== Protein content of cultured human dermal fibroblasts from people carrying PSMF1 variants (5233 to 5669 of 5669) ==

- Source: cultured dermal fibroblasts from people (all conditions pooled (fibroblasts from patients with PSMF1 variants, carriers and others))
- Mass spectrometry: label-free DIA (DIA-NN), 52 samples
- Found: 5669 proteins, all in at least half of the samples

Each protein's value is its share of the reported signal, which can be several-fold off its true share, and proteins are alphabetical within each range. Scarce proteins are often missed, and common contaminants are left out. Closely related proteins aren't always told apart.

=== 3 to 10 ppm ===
Gene	Protein id	Protein name
A2ML1	A8K2U0	Alpha-2-macroglobulin-like protein 1
ABAT	P80404	4-aminobutyrate aminotransferase, mitochondrial
ABCA1	O95477	Phospholipid-transporting ATPase ABCA1
ABHD11	Q8NFV4	sn-1-specific diacylglycerol lipase ABHD11
ABL1	P00519	Tyrosine-protein kinase ABL1
ACAD8	Q9UKU7	Isobutyryl-CoA dehydrogenase, mitochondrial
ACVR2A	P27037	Activin receptor type-2A
ADNP	Q9H2P0	Activity-dependent neuroprotector homeobox protein
ADSS1	Q8N142	Adenylosuccinate synthetase isozyme 1
AGPAT5	Q9NUQ2	1-acyl-sn-glycerol-3-phosphate acyltransferase epsilon
AKAP11	Q9UKA4	A-kinase anchor protein 11
AKAP8	O43823	A-kinase anchor protein 8
ALDOB	P05062	Fructose-bisphosphate aldolase B
ALKBH3	Q96Q83	Alpha-ketoglutarate-dependent dioxygenase alkB homolog 3
ALKBH4	Q9NXW9	Alpha-ketoglutarate-dependent dioxygenase alkB homolog 4
AMIGO2	Q86SJ2	Amphoterin-induced protein 2
ANAPC2	Q9UJX6	Anaphase-promoting complex subunit 2
ANGPT1	Q15389	Angiopoietin-1
ANKHD1	Q8IWZ3	Ankyrin repeat and KH domain-containing protein 1
ANKIB1	Q9P2G1	Ankyrin repeat and IBR domain-containing protein 1
ANKRD28	O15084	Serine/threonine-protein phosphatase 6 regulatory ankyrin repeat subunit A
ANKRD50	Q9ULJ7	Ankyrin repeat domain-containing protein 50
ANKS1A	Q92625	Ankyrin repeat and SAM domain-containing protein 1A
AP5M1	Q9H0R1	AP-5 complex subunit mu-1
AP5Z1	O43299	AP-5 complex subunit zeta-1
ARFRP1	Q13795	ADP-ribosylation factor-related protein 1
ARHGAP26	Q9UNA1	Rho GTPase-activating protein 26
ARHGEF37	A1IGU5	Rho guanine nucleotide exchange factor 37
ARID1B	Q8NFD5	AT-rich interactive domain-containing protein 1B
ARID5B	Q14865	AT-rich interactive domain-containing protein 5B
ATAT1	Q5SQI0	Alpha-tubulin N-acetyltransferase 1
ATG13	O75143	Autophagy-related protein 13
ATG2B	Q96BY7	Autophagy-related protein 2 homolog B
ATRX	P46100	Transcriptional regulator ATRX
AVL9	Q8NBF6	Late secretory pathway protein AVL9 homolog
AZI2	Q9H6S1	5-azacytidine-induced protein 2
BCR	P11274	Breakpoint cluster region protein
BCS1L	Q9Y276	Mitochondrial chaperone BCS1
BID	P55957	BH3-interacting domain death agonist
BIRC3	Q13489	Baculoviral IAP repeat-containing protein 3
BRD3	Q15059	Bromodomain-containing protein 3
C1orf52	Q8N6N3	UPF0690 protein C1orf52
CACHD1	Q5VU97	VWFA and cache domain-containing protein 1
CASP10	Q92851	Caspase-10
CBY1	Q9Y3M2	Protein chibby homolog 1
CCDC102A	Q96A19	Coiled-coil domain-containing protein 102A
CCDC51	Q96ER9	Mitochondrial potassium channel
CCNH	P51946	Cyclin-H
CD40	P25942	Tumor necrosis factor receptor superfamily member 5
CDA	P32320	Cytidine deaminase
CDK12	Q9NYV4	Cyclin-dependent kinase 12
CDK17	Q00537	Cyclin-dependent kinase 17
CDK9	P50750	Cyclin-dependent kinase 9
CEP170B	Q9Y4F5	Centrosomal protein of 170 kDa protein B
CEP43	O95684	Centrosomal protein 43
CFAP298	P57076	Cilia- and flagella-associated protein 298
CHD2	O14647	Chromodomain-helicase-DNA-binding protein 2
CHSY1	Q86X52	Chondroitin sulfate synthase 1
CIBAR1	A1XBS5	CBY1-interacting BAR domain-containing protein 1
CLDN11	O75508	Claudin-11
CLEC16A	Q2KHT3	Protein CLEC16A
CLN3	Q13286	Battenin
CMSS1	Q9BQ75	Protein CMSS1
COA6	Q5JTJ3	Cytochrome c oxidase assembly factor 6 homolog
COMMD6	Q7Z4G1	COMM domain-containing protein 6
COMMD8	Q9NX08	COMM domain-containing protein 8
CREBBP	Q92793	CREB-binding protein
CSNK1G3	Q9Y6M4	Casein kinase I isoform gamma-3
CTNNAL1	Q9UBT7	Alpha-catulin
CTSO	P43234	Cathepsin O
CTSS	P25774	Cathepsin S
CUEDC1	Q9NWM3	CUE domain-containing protein 1
CYP7B1	O75881	Cytochrome P450 7B1
DAPK1	P53355	Death-associated protein kinase 1
DCLK2	Q8N568	Serine/threonine-protein kinase DCLK2
DDX49	Q9Y6V7	Probable ATP-dependent RNA helicase DDX49
DDX60	Q8IY21	Probable ATP-dependent RNA helicase DDX60
DENND4A	Q7Z401	C-myc promoter-binding protein
DENND5A	Q6IQ26	DENN domain-containing protein 5A
DENND5B	Q6ZUT9	DENN domain-containing protein 5B
DHODH	Q02127	Dihydroorotate dehydrogenase (quinone), mitochondrial
DHX8	Q14562	ATP-dependent RNA helicase DHX8
DIABLO	Q9NR28	Diablo IAP-binding mitochondrial protein
DIRAS1	O95057	GTP-binding protein Di-Ras1
DKK1	O94907	Dickkopf-related protein 1
DMAP1	Q9NPF5	DNA methyltransferase 1-associated protein 1
DNAJC17	Q9NVM6	DnaJ homolog subfamily C member 17
DOP1B	Q9Y3R5	Protein DOP1B
DPH1	Q9BZG8	2-(3-amino-3-carboxypropyl)histidine synthase subunit 1
DPYS	Q14117	Dihydropyrimidinase
E2F4	Q16254	Transcription factor E2F4
ECD	O95905	Protein ecdysoneless homolog
ECSIT	Q9BQ95	Evolutionarily conserved signaling intermediate in Toll pathway, mitochondrial
EIF4ENIF1	Q9NRA8	Eukaryotic translation initiation factor 4E transporter
ELOVL1	Q9BW60	Very long chain fatty acid elongase 1
EPB41L5	Q9HCM4	Band 4.1-like protein 5
EPHX2	P34913	Bifunctional epoxide hydrolase 2
ERCC5	P28715	DNA excision repair protein ERCC-5
ERCC6	P0DP91	Chimeric ERCC6-PGBD3 protein
ERH	P84090	Enhancer of rudimentary homolog
ERI1	Q8IV48	3'-5' exoribonuclease 1
EVI5	O60447	Ecotropic viral integration site 5 protein homolog
F8A1	P23610	40-kDa huntingtin-associated protein
FADS1	O60427	Acyl-CoA (8-3)-desaturase
FAM107B	Q9H098	Protein FAM107B
FAM118B	Q9BPY3	Protein FAM118B
FAM210A	Q96ND0	Protein FAM210A
FBXO2	Q9UK22	F-box only protein 2
FBXO38	Q6PIJ6	F-box only protein 38
FERMT3	Q86UX7	Fermitin family homolog 3
FGD4	Q96M96	FYVE, RhoGEF and PH domain-containing protein 4
FGF1	P05230	Fibroblast growth factor 1
FHOD3	Q2V2M9	FH1/FH2 domain-containing protein 3
FIG4	Q92562	Polyphosphoinositide phosphatase
FLCN	Q8NFG4	Folliculin
FMC1	Q96HJ9	Protein FMC1 homolog
FOSL2	P15408	Fos-related antigen 2
GALNT16	Q8N428	Polypeptide N-acetylgalactosaminyltransferase 16
GCFC2	P16383	Intron Large complex component GCFC2
GEM	P55040	GTP-binding protein GEM
GEMIN2	O14893	Gem-associated protein 2
GEMIN8	Q9NWZ8	Gem-associated protein 8
GFM2	Q969S9	Ribosome-releasing factor 2, mitochondrial
GGA3	Q9NZ52	ADP-ribosylation factor-binding protein GGA3
GGT5	P36269	Glutathione hydrolase 5 proenzyme
GLE1	Q53GS7	mRNA export factor GLE1
GNL2	Q13823	Nucleolar GTP-binding protein 2
GSTM5	P46439	Glutathione S-transferase Mu 5
GSTT2/GSTT2B	P0CG29	Glutathione S-transferase theta-2
GTF2E2	P29084	Transcription initiation factor IIE subunit beta
GTF2H1	P32780	General transcription factor IIH subunit 1
GTF2H4	Q92759	General transcription factor IIH subunit 4
GTPBP2	Q9BX10	GTP-binding protein 2
HACD4	Q5VWC8	Very-long-chain (3R)-3-hydroxyacyl-CoA dehydratase 4
HACE1	Q8IYU2	E3 ubiquitin-protein ligase HACE1
HAL	P42357	Histidine ammonia-lyase
HCFC2	Q9Y5Z7	Host cell factor 2
HEATR6	Q6AI08	HEAT repeat-containing protein 6
HEMK2	Q9Y5N5	Methyltransferase HEMK2
HEPH	Q9BQS7	Hephaestin
HERC1	Q15751	Probable E3 ubiquitin-protein ligase HERC1
HIGD2A	Q9BW72	HIG1 domain family member 2A, mitochondrial
HINT2	Q9BX68	Adenosine 5'-monophosphoramidase HINT2
HMGA2	P52926	High mobility group protein HMGI-C
HMGCS1	Q01581	Hydroxymethylglutaryl-CoA synthase, cytoplasmic
HPCAL1	P37235	Hippocalcin-like protein 1
HPS3	Q969F9	BLOC-2 complex member HPS3
HPS6	Q86YV9	BLOC-2 complex member HPS6
HS2ST1	Q7LGA3	Heparan sulfate 2-O-sulfotransferase 1
HYI	Q5T013	Putative hydroxypyruvate isomerase
IDS	P22304	Iduronate 2-sulfatase
IFNGR1	P15260	Interferon gamma receptor 1
IFT172	Q9UG01	Intraflagellar transport protein 172 homolog
IFT46	Q9NQC8	Intraflagellar transport protein 46 homolog
IFT56	A0AVF1	Intraflagellar transport protein 56
IFT74	Q96LB3	Intraflagellar transport protein 74 homolog
IFT81	Q8WYA0	Intraflagellar transport protein 81 homolog
INMT	O95050	Indolethylamine N-methyltransferase
INTS10	Q9NVR2	Integrator complex subunit 10
INTS13	Q9NVM9	Integrator complex subunit 13
INTS3	Q68E01	Integrator complex subunit 3
ISCA1	Q9BUE6	Iron-sulfur cluster assembly 1 homolog, mitochondrial
ITPRID2	P28290	Protein ITPRID2
JPT1	Q9UK76	Jupiter microtubule associated homolog 1
KCTD9	Q7L273	BTB/POZ domain-containing protein KCTD9
KPTN	Q9Y664	KICSTOR complex protein kaptin
LACC1	Q8IV20	Purine nucleoside phosphorylase LACC1
LAGE3	Q14657	EKC/KEOPS complex subunit LAGE3
LDLR	P01130	Low-density lipoprotein receptor
LEO1	Q8WVC0	RNA polymerase-associated protein LEO1
LIG4	P49917	DNA ligase 4
LMBRD2	Q68DH5	G-protein coupled receptor-associated protein LMBRD2
LONP2	Q86WA8	Lon protease homolog 2, peroxisomal
LPIN3	Q9BQK8	Phosphatidate phosphatase LPIN3
LRRC41	Q15345	Leucine-rich repeat-containing protein 41
LY75	O60449	Lymphocyte antigen 75
MACO1	Q8N5G2	Macoilin
MAFG	O15525	Transcription factor MafG
MAP7D3	Q8IWC1	MAP7 domain-containing protein 3
MAPDA	Q6DHV7	N6-Methyl-AMP deaminase
MAPKAPK3	Q16644	MAP kinase-activated protein kinase 3
MARCKSL1	P49006	MARCKS-related protein
MCUB	Q9NWR8	Calcium uniporter regulatory subunit MCUb, mitochondrial
MED1	Q15648	Mediator of RNA polymerase II transcription subunit 1
METTL1	Q9UBP6	tRNA (guanine-N(7)-)-methyltransferase
MGAT5	Q09328	Alpha-1,6-mannosylglycoprotein 6-beta-N-acetylglucosaminyltransferase A
MIB1	Q86YT6	E3 ubiquitin-protein ligase MIB1
MIB2	Q96AX9	E3 ubiquitin-protein ligase MIB2
MLF2	Q15773	Myeloid leukemia factor 2
MLYCD	O95822	Malonyl-CoA decarboxylase, mitochondrial
MMAB	Q96EY8	Corrinoid adenosyltransferase MMAB
MMP1	P03956	Interstitial collagenase
MMP3	P08254	Stromelysin-1
MON1B	Q7L1V2	Vacuolar fusion protein MON1 homolog B
MORC2	Q9Y6X9	ATPase MORC2
MPHOSPH10	O00566	U3 small nucleolar ribonucleoprotein protein MPP10
MPP7	Q5T2T1	MAGUK p55 subfamily member 7
MRPL34	Q9BQ48	Large ribosomal subunit protein bL34m
MRPL49	Q13405	Large ribosomal subunit protein mL49
MRPS18B	Q9Y676	Small ribosomal subunit protein mS40
MRPS24	Q96EL2	Small ribosomal subunit protein uS3m
MRPS9	P82933	Small ribosomal subunit protein uS9m
MST1	P26927	Hepatocyte growth factor-like protein
MTA3	Q9BTC8	Metastasis-associated protein MTA3
MTHFR	P42898	Methylenetetrahydrofolate reductase (NADPH)
MTHFSD	Q2M296	Methenyltetrahydrofolate synthase domain-containing protein
MTMR12	Q9C0I1	Myotubularin-related protein 12
MVK	Q03426	Mevalonate kinase
MX2	P20592	Interferon-induced GTP-binding protein Mx2
MYCBP	Q99417	c-Myc-binding protein
NABP2	Q9BQ15	SOSS complex subunit B1
NDC1	Q9BTX1	Nucleoporin NDC1
NDN	Q99608	Necdin
NDRG2	Q9UN36	Protein NDRG2
NDUFB11	Q9NX14	NADH dehydrogenase [ubiquinone] 1 beta subcomplex subunit 11, mitochondrial
NECTIN3	Q9NQS3	Nectin-3
NFU1	Q9UMS0	NFU1 iron-sulfur cluster scaffold homolog, mitochondrial
NFXL1	Q6ZNB6	NF-X1-type zinc finger protein NFXL1
NHSL3	Q9P206	NHS-like protein 3
NOP14	P78316	Nucleolar protein 14
NTN1	O95631	Netrin-1
OARD1	Q9Y530	ADP-ribose glycohydrolase OARD1
OCIAD2	Q56VL3	OCIA domain-containing protein 2
OGFOD1	Q8N543	Prolyl 3-hydroxylase OGFOD1
OLFM2	O95897	Noelin-2
OMA1	Q96E52	Metalloendopeptidase OMA1, mitochondrial
ORC4	O43929	Origin recognition complex subunit 4
OSBPL10	Q9BXB5	Oxysterol-binding protein-related protein 10
OSMR	Q99650	Oncostatin-M-specific receptor subunit beta
P4HA3	Q7Z4N8	Prolyl 4-hydroxylase subunit alpha-3
PALMD	Q9NP74	Palmdelphin
PARP12	Q9H0J9	Protein mono-ADP-ribosyltransferase PARP12
PARS2	Q7L3T8	Probable proline--tRNA ligase, mitochondrial
PDE1A	P54750	Dual specificity calcium/calmodulin-dependent 3',5'-cyclic nucleotide phosphodiesterase 1A
PDE4DIP	Q5VU43	Myomegalin
PDLIM3	Q53GG5	PDZ and LIM domain protein 3
PDZD8	Q8NEN9	PDZ domain-containing protein 8
PFDN4	Q9NQP4	Prefoldin subunit 4
PGS1	Q32NB8	CDP-diacylglycerol--glycerol-3-phosphate 3-phosphatidyltransferase, mitochondrial
PHC3	Q8NDX5	Polyhomeotic-like protein 3
PHF1	O43189	PHD finger protein 1
PHKA1	P46020	Phosphorylase b kinase regulatory subunit alpha, skeletal muscle isoform
PITPNM1	O00562	Membrane-associated phosphatidylinositol transfer protein 1
PKP1	Q13835	Plakophilin-1
PLAU	P00749	Urokinase-type plasminogen activator
PLD2	O14939	Phospholipase D2
PLXNA4	Q9HCM2	Plexin-A4
PNKP	Q96T60	Bifunctional polynucleotide phosphatase/kinase
PODXL	O00592	Podocalyxin
POGZ	Q7Z3K3	Pogo transposable element with ZNF domain
POLR1B	Q9H9Y6	DNA-directed RNA polymerase I subunit RPA2
POLR3A	O14802	DNA-directed RNA polymerase III subunit RPC1
POMT1	Q9Y6A1	Protein O-mannosyl-transferase 1
PPP1R10	Q96QC0	Serine/threonine-protein phosphatase 1 regulatory subunit 10
PRORP	O15091	Mitochondrial ribonuclease P catalytic subunit
PRXL2B	Q8TBF2	Prostamide/prostaglandin F synthase
PSEN1	P49768	Presenilin-1
PSG4	Q00888	Pregnancy-specific beta-1-glycoprotein 4
PSTPIP2	Q9H939	Proline-serine-threonine phosphatase-interacting protein 2
PTPN2	P17706	Tyrosine-protein phosphatase non-receptor type 2
PTPRS	Q13332	Receptor-type tyrosine-protein phosphatase S
PXMP4	Q9Y6I8	Peroxisomal membrane protein 4
PYROXD1	Q8WU10	Pyridine nucleotide-disulfide oxidoreductase domain-containing protein 1
QRSL1	Q9H0R6	Glutamyl-tRNA(Gln) amidotransferase subunit A, mitochondrial
RAB43	Q86YS6	Ras-related protein Rab-43
RAPGEF1	Q13905	Rap guanine nucleotide exchange factor 1
RASSF8	Q8NHQ8	Ras association domain-containing protein 8
RBM19	Q9Y4C8	Probable RNA-binding protein 19
RBM34	P42696	RNA-binding protein 34
RCL1	Q9Y2P8	RNA 3'-terminal phosphate cyclase-like protein
RETREG2	Q8NC44	Reticulophagy regulator 2
RFC3	P40938	Replication factor C subunit 3
RFC5	P40937	Replication factor C subunit 5
RFTN2	Q52LD8	Raftlin-2
RGP1	Q92546	RAB6A-GEF complex partner protein 2
RGS3	P49796	Regulator of G-protein signaling 3
RIMS1	Q86UR5	Regulating synaptic membrane exocytosis protein 1
RIOK1	Q9BRS2	Serine/threonine-protein kinase RIO1
RIOK2	Q9BVS4	Serine/threonine-protein kinase RIO2
RIT1	Q92963	GTP-binding protein Rit1
RMND5A	Q9H871	E3 ubiquitin-protein transferase RMND5A
RNF25	Q96BH1	E3 ubiquitin-protein ligase RNF25
ROBO1	Q9Y6N7	Roundabout homolog 1
ROBO2	Q9HCK4	Roundabout homolog 2
ROR2	Q01974	Tyrosine-protein kinase transmembrane receptor ROR2
RRP9	O43818	U3 small nucleolar RNA-interacting protein 2
RSRC2	Q7L4I2	Arginine/serine-rich coiled-coil protein 2
RXRA/RXRB	P19793	Retinoic acid receptor RXR-alpha
RYBP	Q8N488	RING1 and YY1-binding protein
SCUBE3	Q8IX30	Signal peptide, CUB and EGF-like domain-containing protein 3
SDC4	P31431	Syndecan-4
SELENOH	Q8IZQ5	Selenoprotein H
SELENOS	Q9BQE4	Selenoprotein S
SELENOT	P62341	Thioredoxin reductase-like selenoprotein T
SEPSECS	Q9HD40	O-phosphoseryl-tRNA(Sec) selenium transferase
SFSWAP	Q12872	Splicing factor, suppressor of white-apricot homolog
SFXN4	Q6P4A7	Sideroflexin-4
SH3RF1	Q7Z6J0	E3 ubiquitin-protein ligase SH3RF1
SIN3A	Q96ST3	Paired amphipathic helix protein Sin3a
SLC1A3	P43003	Excitatory amino acid transporter 1
SLC25A17	O43808	Peroxisomal membrane protein PMP34
SLC25A19	Q9HC21	Mitochondrial thiamine pyrophosphate carrier
SLC26A11	Q86WA9	Sodium-independent sulfate anion transporter
SLC26A2	P50443	Sulfate transporter
SLC29A1	Q99808	Equilibrative nucleoside transporter 1
SLC35A3	Q9Y2D2	UDP-N-acetylglucosamine transporter
SLC35A4	L0R6Q1	SLC35A4 upstream open reading frame protein
SLC35B3	Q9H1N7	Adenosine 3'-phospho 5'-phosphosulfate transporter 2
SLC39A13	Q96H72	Zinc transporter ZIP13
SLC4A4	Q9Y6R1	Electrogenic sodium bicarbonate cotransporter 1
SMARCAL1	Q9NZC9	SWI/SNF-related matrix-associated actin-dependent regulator of chromatin subfamily A-like protein 1
SMC2	O95347	Structural maintenance of chromosomes protein 2
SMYD2	Q9NRG4	N-lysine methyltransferase SMYD2
SNED1	Q8TER0	Sushi, nidogen and EGF-like domain-containing protein 1
SNX19	Q92543	Sorting nexin-19
SNX25	Q9H3E2	Sorting nexin-25
SP3	Q02447	Transcription factor Sp3
SPG11	Q96JI7	Spatacsin
SPHK1	Q9NYA1	Sphingosine kinase 1
SPIN1	Q9Y657	Spindlin-1
SPPL2B	Q8TCT7	Signal peptide peptidase-like 2B
STARD7	Q9NQZ5	StAR-related lipid transfer protein 7, mitochondrial
STAU2	Q9NUL3	Double-stranded RNA-binding protein Staufen homolog 2
STEAP4	Q687X5	Metalloreductase STEAP4
STK17B	O94768	Serine/threonine-protein kinase 17B
SULF2	Q8IWU5	Extracellular sulfatase Sulf-2
SYNRG	Q9UMZ2	Synergin gamma
TAOK2	Q9UL54	Serine/threonine-protein kinase TAO2
TAPBPL	Q9BX59	Tapasin-related protein
TARS2	Q9BW92	Threonine--tRNA ligase, mitochondrial
TASOR	Q9UK61	Protein TASOR
TBC1D7	Q9P0N9	TBC1 domain family member 7
TCAF2	A6NFQ2	TRPM8 channel-associated factor 2
TECPR1	Q7Z6L1	Tectonin beta-propeller repeat-containing protein 1
TERF2	Q15554	Telomeric repeat-binding factor 2
TERF2IP	Q9NYB0	Telomeric repeat-binding factor 2-interacting protein 1
TFIP11	Q9UBB9	Tuftelin-interacting protein 11
TFPI2	P48307	Tissue factor pathway inhibitor 2
TGFBR3	Q03167	Transforming growth factor beta receptor type 3
THNSL2	Q86YJ6	Threonine synthase-like 2
THOC5	Q13769	THO complex subunit 5
TIMM17A	Q99595	Mitochondrial import inner membrane translocase subunit Tim17-A
TIMM29	Q9BSF4	Mitochondrial import inner membrane translocase subunit Tim29
TMA16	Q96EY4	Translation machinery-associated protein 16
TMEM126B	Q8IUX1	Complex I assembly factor TMEM126B, mitochondrial
TMEM168	Q9H0V1	Transmembrane protein 168
TOX4	O94842	TOX high mobility group box family member 4
TRABD	Q9H4I3	TraB domain-containing protein
TRAF5	O00463	TNF receptor-associated factor 5
TRIP13	Q15645	Pachytene checkpoint protein 2 homolog
TRMT1L	Q7Z2T5	tRNA (guanine(27)-N(2))-dimethyltransferase
TRUB1	Q8WWH5	Pseudouridylate synthase TRUB1
TSPYL1	Q9H0U9	Testis-specific Y-encoded-like protein 1
TTC17	Q96AE7	Tetratricopeptide repeat protein 17
TUT7	Q5VYS8	Terminal uridylyltransferase 7
UBE2G2	P60604	Ubiquitin-conjugating enzyme E2 G2
UBE3B	Q7Z3V4	Ubiquitin-protein ligase E3B
UBL3	O95164	Ubiquitin-like protein 3
UBL4A	P11441	Ubiquitin-like protein 4A
UBR3	Q6ZT12	E3 ubiquitin-protein ligase UBR3
UBR5	O95071	E3 ubiquitin-protein ligase UBR5
ULBP2	Q9BZM5	UL16-binding protein 2
UNC5B	Q8IZJ1	Netrin receptor UNC5B
URGCP	Q8TCY9	Up-regulator of cell proliferation
USP40	Q9NVE5	Ubiquitin carboxyl-terminal hydrolase 40
USP53	Q70EK8	Ubiquitin carboxyl-terminal hydrolase 53
UTP11	Q9Y3A2	Probable U3 small nucleolar RNA-associated protein 11
UTP20	O75691	Small subunit processome component 20 homolog
VPS37B	Q9H9H4	Vacuolar protein sorting-associated protein 37B
VRK2	Q86Y07	Serine/threonine-protein kinase VRK2
VSTM4	Q8IW00	V-set and transmembrane domain-containing protein 4
WDR35	Q9P2L0	WD repeat-containing protein 35
WDR74	Q6RFH5	WD repeat-containing protein 74
WDR81	Q562E7	WD repeat-containing protein 81
WNT5B	Q9H1J7	Protein Wnt-5b
ZC3H14	Q6PJT7	Zinc finger CCCH domain-containing protein 14
ZC3H18	Q86VM9	Zinc finger CCCH domain-containing protein 18
ZCCHC8	Q6NZY4	Zinc finger CCHC domain-containing protein 8
ZFYVE26	Q68DK2	Zinc finger FYVE domain-containing protein 26
ZNF346	Q9UL40	Zinc finger protein 346
ZNF800	Q2TB10	Zinc finger protein 800
ZYG11B	Q9C0D3	Protein zyg-11 homolog B

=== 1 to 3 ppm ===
Symbol	Accession	Protein name
ABI3BP	Q7Z7G0	Target of Nesh-SH3
AMOTL2	Q9Y2J4	Angiomotin-like protein 2
APBB2	Q92870	Amyloid beta precursor protein binding family B member 2
APTX	Q7Z2E3	Aprataxin
ASB1	Q9Y576	Ankyrin repeat and SOCS box protein 1
BOD1L1	Q8NFC6	Biorientation of chromosomes in cell division protein 1-like 1
C2CD2	Q9Y426	C2 domain-containing protein 2
CCN3	P48745	CCN family member 3
CEP76	Q8TAP6	Centrosomal protein of 76 kDa
DCAF11	Q8TEB1	DDB1- and CUL4-associated factor 11
DCAF13	Q9NV06	DDB1- and CUL4-associated factor 13
DPM3	Q9P2X0	Dolichol-phosphate mannosyltransferase subunit 3
DYNC2LI1	Q8TCX1	Cytoplasmic dynein 2 light intermediate chain 1
ERBB2	P04626	Receptor tyrosine-protein kinase erbB-2
ERCC4	Q92889	DNA repair endonuclease XPF
EVL	Q9UI08	Ena/VASP-like protein
FARS2	O95363	Phenylalanine--tRNA ligase, mitochondrial
FBXO42	Q6P3S6	F-box only protein 42
FGFR1OP2	Q9NVK5	FGFR1 oncogene partner 2
GINM1	Q9NU53	Glycoprotein integral membrane protein 1
GSTCD	Q8NEC7	Glutathione S-transferase C-terminal domain-containing protein
GTPBP10	A4D1E9	GTP-binding protein 10
HMG20A	Q9NP66	High mobility group protein 20A
INA	Q16352	Alpha-internexin
INTS4	Q96HW7	Integrator complex subunit 4
INTS6	Q9UL03	Integrator complex subunit 6
INTS9	Q9NV88	Integrator complex subunit 9
MBD3	O95983	Methyl-CpG-binding domain protein 3
MDK	P21741	Midkine
MED12	Q93074	Mediator of RNA polymerase II transcription subunit 12
MLH1	P40692	DNA mismatch repair protein Mlh1
NES	P48681	Nestin
OXSM	Q9NWU1	3-oxoacyl-[acyl-carrier-protein] synthase, mitochondrial
PARP10	Q53GL7	Protein mono-ADP-ribosyltransferase PARP10
PEX2	P28328	Peroxisome biogenesis factor 2
PFKFB3	Q16875	6-phosphofructo-2-kinase/fructose-2,6-bisphosphatase 3
PLD1	Q13393	Phospholipase D1
PPP1R37	O75864	Protein phosphatase 1 regulatory subunit 37
RALGPS2	Q86X27	Ras-specific guanine nucleotide-releasing factor RalGPS2
RBM7	Q9Y580	RNA-binding protein 7
RCAN2	Q14206	Calcipressin-2
RNASEH2A	O75792	Ribonuclease H2 subunit A
SCYL3	Q8IZE3	Protein-associating with the carboxyl-terminal domain of ezrin
SETMAR	Q53H47	Histone-lysine N-methyltransferase SETMAR
SMC4	Q9NTJ3	Structural maintenance of chromosomes protein 4
SRPK1	Q96SB4	SRSF protein kinase 1
SYBU	Q9NX95	Syntabulin
TMEM201	Q5SNT2	Transmembrane protein 201
TMEM209	Q96SK2	Transmembrane protein 209
TUBGCP5	Q96RT8	Gamma-tubulin complex component 5
UBR7	Q8N806	Putative E3 ubiquitin-protein ligase UBR7
WNT2	P09544	Protein Wnt-2
ZMAT3	Q9HA38	Zinc finger matrin-type protein 3
ZMYM4	Q5VZL5	Zinc finger MYM-type protein 4

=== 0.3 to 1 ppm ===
Gene	Protein id	Protein name
BNIP3	Q12983	BCL2/adenovirus E1B 19 kDa protein-interacting protein 3